Title: Pnck – Calcium/calmodulin-dependent protein kinase type 1B, Rattus norvegicus

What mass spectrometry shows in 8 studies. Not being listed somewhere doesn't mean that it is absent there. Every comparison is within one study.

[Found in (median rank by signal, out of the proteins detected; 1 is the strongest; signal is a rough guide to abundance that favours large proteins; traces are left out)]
• medial amygdala	no. 2400 of 4500 (1 study)
• lateral septum	no. 2500 of 3800 (1 study)
• brain	no. 3100 of 5700 (2 studies, 1100 to 5100)
• spinal cord	no. 3600 of 5500 (2 studies, 3200 to 4000)
• hippocampus	no. 4500 of 8500 (2 studies, 4300 to 4600)